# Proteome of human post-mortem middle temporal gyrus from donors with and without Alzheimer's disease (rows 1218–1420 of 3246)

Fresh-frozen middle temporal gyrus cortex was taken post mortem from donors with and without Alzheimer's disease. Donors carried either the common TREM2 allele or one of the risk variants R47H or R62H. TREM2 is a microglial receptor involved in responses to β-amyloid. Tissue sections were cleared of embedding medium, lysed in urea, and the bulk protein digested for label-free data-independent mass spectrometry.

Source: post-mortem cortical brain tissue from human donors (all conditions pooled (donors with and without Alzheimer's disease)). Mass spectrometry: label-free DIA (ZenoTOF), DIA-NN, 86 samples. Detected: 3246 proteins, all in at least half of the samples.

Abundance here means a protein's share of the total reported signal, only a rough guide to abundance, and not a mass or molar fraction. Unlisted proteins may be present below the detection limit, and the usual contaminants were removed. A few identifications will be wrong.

| Gene name | Protein | Amount (ppm) | Detected in |
| --- | --- | --- | --- |
| SUGT1 | Protein SGT1 homolog | 100 | 86/86 |
| GNG12 | Guanine nucleotide-binding protein G(I)/G(S)/G(O) subunit gamma-12 | 100 | 86/86 |
| PSMD2 | 26S proteasome non-ATPase regulatory subunit 2 | 100 | 86/86 |
| ANXA1 | Annexin A1 | 100 | 86/86 |
| GART | Trifunctional purine biosynthetic protein adenosine-3 | 100 | 86/86 |
| PPP2R5D | Serine/threonine-protein phosphatase 2A 56 kDa regulatory subunit delta isoform | 100 | 85/86 |
| NAMPT | Nicotinamide phosphoribosyltransferase | 100 | 86/86 |
| BCAP31 | B-cell receptor-associated protein 31 | 100 | 86/86 |
| GNB5 | Guanine nucleotide-binding protein subunit beta-5 | 100 | 86/86 |
| MAT2A | S-adenosylmethionine synthase isoform type-2 | 100 | 86/86 |
| MBLAC2 | Acyl-coenzyme A thioesterase MBLAC2 | 100 | 86/86 |
| SLC8A2 | Sodium/calcium exchanger 2 | 100 | 86/86 |
| GNG7 | Guanine nucleotide-binding protein G(I)/G(S)/G(O) subunit gamma-7 | 100 | 86/86 |
| CDC42EP4 | Cdc42 effector protein 4 | 100 | 84/86 |
| DCTN4 | Dynactin subunit 4 | 100 | 86/86 |
| MAL2 | Protein MAL2 | 100 | 84/86 |
| AMPD2 | AMP deaminase 2 | 99 | 86/86 |
| RNPEP | Aminopeptidase B | 99 | 85/86 |
| PTMA | Prothymosin alpha | 99 | 86/86 |
| PITPNA | Phosphatidylinositol transfer protein alpha isoform | 99 | 86/86 |
| AGFG1 | Arf-GAP domain and FG repeat-containing protein 1 | 99 | 86/86 |
| DDB1 | DNA damage-binding protein 1 | 99 | 86/86 |
| STXBP5 | Syntaxin-binding protein 5 | 99 | 86/86 |
| STUB1 | E3 ubiquitin-protein ligase CHIP | 99 | 86/86 |
| SDR39U1 | Epimerase family protein SDR39U1 | 99 | 86/86 |
| SEC14L2 | SEC14-like protein 2 | 99 | 86/86 |
| RAB5A | Ras-related protein Rab-5A | 99 | 86/86 |
| MPP1 | 55 kDa erythrocyte membrane protein | 98 | 86/86 |
| FXR1 | RNA-binding protein FXR1 | 98 | 86/86 |
| CAMKK1 | Calcium/calmodulin-dependent protein kinase kinase 1 | 98 | 86/86 |
| HINT2 | Adenosine 5'-monophosphoramidase HINT2 | 98 | 86/86 |
| RPL15 | Large ribosomal subunit protein eL15 | 98 | 86/86 |
| MVP | Major vault protein | 98 | 86/86 |
| EIF4A3 | Eukaryotic initiation factor 4A-III | 98 | 86/86 |
| ENPP6 | Glycerophosphocholine cholinephosphodiesterase ENPP6 | 98 | 86/86 |
| WARS1 | Tryptophan--tRNA ligase, cytoplasmic | 98 | 86/86 |
| RCN1 | Reticulocalbin-1 | 98 | 84/86 |
| PPP2R5E | Serine/threonine-protein phosphatase 2A 56 kDa regulatory subunit epsilon isoform | 97 | 86/86 |
| NEBL | Nebulette | 97 | 86/86 |
| EXOC7 | Exocyst complex component 7 | 97 | 86/86 |
| GRIPAP1 | GRIP1-associated protein 1 | 97 | 86/86 |
| GCLC | Glutamate--cysteine ligase catalytic subunit | 97 | 86/86 |
| EIF4E | Eukaryotic translation initiation factor 4E | 97 | 86/86 |
| TFAM | Transcription factor A, mitochondrial | 97 | 86/86 |
| CLASP1 | CLIP-associating protein 1 | 97 | 84/86 |
| PPME1 | Protein phosphatase methylesterase 1 | 97 | 86/86 |
| EPHX2 | Bifunctional epoxide hydrolase 2 | 97 | 80/86 |
| ATP5IF1 | ATPase inhibitor, mitochondrial | 97 | 86/86 |
| SCCPDH | Saccharopine dehydrogenase-like oxidoreductase | 96 | 86/86 |
| DNAJB1 | DnaJ homolog subfamily B member 1 | 96 | 86/86 |
| HIBADH | 3-hydroxyisobutyrate dehydrogenase, mitochondrial | 96 | 86/86 |
| GAD2 | Glutamate decarboxylase 2 | 96 | 86/86 |
| FGG | Fibrinogen gamma chain | 96 | 85/86 |
| RUVBL1 | RuvB-like 1 | 96 | 86/86 |
| CSNK2A2 | Casein kinase II subunit alpha' | 96 | 86/86 |
| FSD1L | FSD1-like protein | 96 | 86/86 |
| IDH1 | Isocitrate dehydrogenase [NADP] cytoplasmic | 96 | 86/86 |
| FABP5 | Fatty acid-binding protein 5 | 95 | 86/86 |
| HDHD2 | Haloacid dehalogenase-like hydrolase domain-containing protein 2 | 95 | 86/86 |
| RAB11FIP5 | Rab11 family-interacting protein 5 | 95 | 86/86 |
| MAP2K4 | Dual specificity mitogen-activated protein kinase kinase 4 | 95 | 86/86 |
| CTNND2 | Catenin delta-2 | 95 | 86/86 |
| RPL28 | Large ribosomal subunit protein eL28 | 95 | 86/86 |
| PPP1R12A | Protein phosphatase 1 regulatory subunit 12A | 95 | 81/86 |
| SMAP2 | Stromal membrane-associated protein 2 | 95 | 86/86 |
| PDE2A | cGMP-dependent 3',5'-cyclic phosphodiesterase | 95 | 86/86 |
| PSMB2 | Proteasome subunit beta type-2 | 95 | 86/86 |
| FGB | Fibrinogen beta chain | 95 | 85/86 |
| GLIPR2 | Golgi-associated plant pathogenesis-related protein 1 | 95 | 86/86 |
| NDUFAF4 | NADH dehydrogenase [ubiquinone] 1 alpha subcomplex assembly factor 4 | 94 | 86/86 |
| MICOS13 | MICOS complex subunit MIC13 | 94 | 86/86 |
| NDUFB7 | NADH dehydrogenase [ubiquinone] 1 beta subcomplex subunit 7 | 94 | 86/86 |
| FYN | Tyrosine-protein kinase Fyn | 94 | 86/86 |
| RPL32 | Large ribosomal subunit protein eL32 | 94 | 86/86 |
| CRTC1 | CREB-regulated transcription coactivator 1 | 94 | 86/86 |
| ARPC5 | Actin-related protein 2/3 complex subunit 5 | 94 | 86/86 |
| DNAJB2 | DnaJ homolog subfamily B member 2 | 94 | 86/86 |
| ABLIM2 | Actin-binding LIM protein 2 | 94 | 86/86 |
| PAK2 | Serine/threonine-protein kinase PAK 2 | 94 | 86/86 |
| PRKDC | DNA-dependent protein kinase catalytic subunit | 94 | 86/86 |
| NUDT3 | Diphosphoinositol polyphosphate phosphohydrolase 1 | 94 | 84/86 |
| NSFL1C | NSFL1 cofactor p47 | 93 | 86/86 |
| RAB8B | Ras-related protein Rab-8B | 93 | 86/86 |
| VBP1 | Prefoldin subunit 3 | 93 | 85/86 |
| VPS4B | Vacuolar protein sorting-associated protein 4B | 93 | 86/86 |
| PSMD12 | 26S proteasome non-ATPase regulatory subunit 12 | 93 | 86/86 |
| RHEB | GTP-binding protein Rheb | 93 | 86/86 |
| CMC1 | COX assembly mitochondrial protein homolog | 93 | 83/86 |
| ADAP1 | Arf-GAP with dual PH domain-containing protein 1 | 93 | 86/86 |
| CIT | Citron Rho-interacting kinase | 93 | 86/86 |
| OGA | Protein O-GlcNAcase | 93 | 86/86 |
| OSTF1 | Osteoclast-stimulating factor 1 | 93 | 86/86 |
| CAVIN1 | Caveolae-associated protein 1 | 93 | 86/86 |
| SCN2A | Sodium channel protein type 2 subunit alpha | 93 | 86/86 |
| AFG3L2 | Mitochondrial inner membrane m-AAA protease component AFG3L2 | 93 | 86/86 |
| ESYT2 | Extended synaptotagmin-2 | 92 | 86/86 |
| AAK1 | AP2-associated protein kinase 1 | 92 | 86/86 |
| TUSC2 | Tumor suppressor candidate 2 | 92 | 83/86 |
| GABARAPL2 | Gamma-aminobutyric acid receptor-associated protein-like 2 | 92 | 86/86 |
| VDAC3 | Non-selective voltage-gated ion channel VDAC3 | 92 | 86/86 |
| FSD1 | Fibronectin type III and SPRY domain-containing protein 1 | 92 | 86/86 |
| PSMD7 | 26S proteasome non-ATPase regulatory subunit 7 | 92 | 86/86 |
| UCHL3 | Ubiquitin carboxyl-terminal hydrolase isozyme L3 | 92 | 86/86 |
| TAGLN2 | Transgelin-2 | 92 | 86/86 |
| VCL | Vinculin | 92 | 86/86 |
| HMOX2 | Heme oxygenase 2 | 92 | 86/86 |
| MPI | Mannose-6-phosphate isomerase | 92 | 86/86 |
| COPS8 | COP9 signalosome complex subunit 8 | 92 | 86/86 |
| RPL36AL | Ribosomal protein eL42-like | 92 | 86/86 |
| FMNL2 | Formin-like protein 2 | 91 | 85/86 |
| CHDH | Choline dehydrogenase, mitochondrial | 91 | 84/86 |
| SSB | Lupus La protein | 91 | 86/86 |
| ATCAY | Caytaxin | 91 | 86/86 |
| SNTB2 | Beta-2-syntrophin | 91 | 85/86 |
| NDUFB3 | NADH dehydrogenase [ubiquinone] 1 beta subcomplex subunit 3 | 91 | 86/86 |
| NAGK | N-acetyl-D-glucosamine kinase | 91 | 86/86 |
| PSME2 | Proteasome activator complex subunit 2 | 91 | 86/86 |
| F13A1 | Coagulation factor XIII A chain | 91 | 84/86 |
| LCMT1 | Leucine carboxyl methyltransferase 1 | 91 | 86/86 |
| EHD1 | EH domain-containing protein 1 | 91 | 86/86 |
| UBE2I | SUMO-conjugating enzyme UBC9 | 91 | 85/86 |
| ENDOD1 | Endonuclease domain-containing 1 protein | 91 | 85/86 |
| EIF3F | Eukaryotic translation initiation factor 3 subunit F | 90 | 86/86 |
| SGTB | Small glutamine-rich tetratricopeptide repeat-containing protein beta | 90 | 86/86 |
| RAB18 | Ras-related protein Rab-18 | 90 | 86/86 |
| CADM1 | Cell adhesion molecule 1 | 90 | 85/86 |
| GPS1 | COP9 signalosome complex subunit 1 | 90 | 86/86 |
| NHERF1 | Na(+)/H(+) exchange regulatory cofactor NHE-RF1 | 90 | 86/86 |
| PLEKHA6 | Pleckstrin homology domain-containing family A member 6 | 90 | 56/86 |
| OLFM1 | Noelin | 90 | 86/86 |
| NUDC | Nuclear migration protein nudC | 89 | 86/86 |
| DCTN5 | Dynactin subunit 5 | 89 | 86/86 |
| SLC8A1 | Sodium/calcium exchanger 1 | 89 | 86/86 |
| SORBS1 | Sorbin and SH3 domain-containing protein 1 | 89 | 86/86 |
| TXNRD1 | Thioredoxin reductase 1, cytoplasmic | 89 | 86/86 |
| PGRMC2 | Membrane-associated progesterone receptor component 2 | 89 | 71/86 |
| HPCAL4 | Hippocalcin-like protein 4 | 89 | 86/86 |
| CHMP3 | Charged multivesicular body protein 3 | 89 | 86/86 |
| SFXN3 | Sideroflexin-3 | 89 | 86/86 |
| ESD | S-formylglutathione hydrolase | 89 | 86/86 |
| HLA-A | HLA class I histocompatibility antigen, A alpha chain | 89 | 79/86 |
| PGM1 | Phosphoglucomutase-1 | 89 | 86/86 |
| GFOD1 | Glucose-fructose oxidoreductase domain-containing protein 1 | 89 | 84/86 |
| PCYT2 | Ethanolamine-phosphate cytidylyltransferase | 89 | 86/86 |
| RANBP1 | Ran-specific GTPase-activating protein | 89 | 86/86 |
| GAD1 | Glutamate decarboxylase 1 | 88 | 74/86 |
| NOVA2 | RNA-binding protein Nova-2 | 88 | 86/86 |
| OAT | Ornithine aminotransferase, mitochondrial | 88 | 86/86 |
| ARL2 | ADP-ribosylation factor-like protein 2 | 88 | 86/86 |
| UFL1 | E3 UFM1-protein ligase 1 | 88 | 86/86 |
| ATG4B | Cysteine protease ATG4B | 88 | 86/86 |
| CCDC6 | Coiled-coil domain-containing protein 6 | 88 | 86/86 |
| UBE2V2 | Ubiquitin-conjugating enzyme E2 variant 2 | 88 | 84/86 |
| CSDE1 | Cold shock domain-containing protein E1 | 88 | 86/86 |
| ACBD7 | Acyl-CoA-binding domain-containing protein 7 | 88 | 85/86 |
| TJP2 | Tight junction protein 2 | 88 | 86/86 |
| AHCYL2 | Adenosylhomocysteinase 3 | 88 | 86/86 |
| UBE2D2 | Ubiquitin-conjugating enzyme E2 D2 | 87 | 86/86 |
| RPL18A | Large ribosomal subunit protein eL20 | 87 | 86/86 |
| CAPRIN1 | Caprin-1 | 87 | 86/86 |
| RGS6 | Regulator of G-protein signaling 6 | 87 | 86/86 |
| LRSAM1 | E3 ubiquitin-protein ligase LRSAM1 | 87 | 86/86 |
| ATPAF1 | ATP synthase mitochondrial F1 complex assembly factor 1 | 87 | 86/86 |
| CDH2 | Cadherin-2 | 86 | 86/86 |
| DDX5 | Probable ATP-dependent RNA helicase DDX5 | 86 | 86/86 |
| ELAVL2 | ELAV-like protein 2 | 86 | 71/86 |
| SBDS | Ribosome maturation protein SBDS | 86 | 86/86 |
| PSMD10 | 26S proteasome non-ATPase regulatory subunit 10 | 86 | 86/86 |
| RAD23B | UV excision repair protein RAD23 homolog B | 86 | 86/86 |
| MVD | Diphosphomevalonate decarboxylase | 86 | 83/86 |
| MAP1S | Microtubule-associated protein 1S | 86 | 86/86 |
| SCN3B | Sodium channel regulatory subunit beta-3 | 86 | 85/86 |
| ARMC1 | Armadillo repeat-containing protein 1 | 86 | 86/86 |
| GNA13 | Guanine nucleotide-binding protein subunit alpha-13 | 86 | 86/86 |
| PRPSAP2 | Phosphoribosyl pyrophosphate synthase-associated protein 2 | 86 | 86/86 |
| IGBP1 | Immunoglobulin-binding protein 1 | 86 | 86/86 |
| TMX3 | Protein disulfide-isomerase TMX3 | 86 | 63/86 |
| TIPRL | TIP41-like protein | 86 | 86/86 |
| EIF2S1 | Eukaryotic translation initiation factor 2 subunit 1 | 86 | 86/86 |
| ISOC2 | Isochorismatase domain-containing protein 2 | 85 | 86/86 |
| SARS1 | Serine--tRNA ligase, cytoplasmic | 85 | 86/86 |
| ZFYVE21 | Zinc finger FYVE domain-containing protein 21 | 85 | 81/86 |
| CKAP5 | Cytoskeleton-associated protein 5 | 85 | 86/86 |
| HINT3 | Adenosine 5'-monophosphoramidase HINT3 | 85 | 86/86 |
| ITGB1 | Integrin beta-1 | 85 | 79/86 |
| WIPI2 | WD repeat domain phosphoinositide-interacting protein 2 | 85 | 84/86 |
| QKI | KH domain-containing RNA-binding protein QKI | 85 | 86/86 |
| LRRC40 | Leucine-rich repeat-containing protein 40 | 85 | 86/86 |
| TXNL1 | Thioredoxin-like protein 1 | 85 | 86/86 |
| FGA | Fibrinogen alpha chain | 85 | 85/86 |
| IST1 | IST1 homolog | 85 | 86/86 |
| HEBP1 | Heme-binding protein 1 | 84 | 86/86 |
| DST | Dystonin | 84 | 86/86 |
| ACP1 | Low molecular weight phosphotyrosine protein phosphatase | 84 | 77/86 |
| PSMB7 | Proteasome subunit beta type-7 | 84 | 86/86 |
| ESYT1 | Extended synaptotagmin-1 | 84 | 85/86 |
| HIGD1A | HIG1 domain family member 1A, mitochondrial | 84 | 83/86 |
| SARS2 | Serine--tRNA ligase, mitochondrial | 84 | 86/86 |
| TRAPPC3 | Trafficking protein particle complex subunit 3 | 84 | 86/86 |
| ARHGEF2 | Rho guanine nucleotide exchange factor 2 | 84 | 86/86 |
| MRPS16 | Small ribosomal subunit protein bS16m | 84 | 77/86 |
| TBCE | Tubulin-specific chaperone E | 84 | 82/86 |
| LTA4H | Leukotriene A-4 hydrolase | 84 | 86/86 |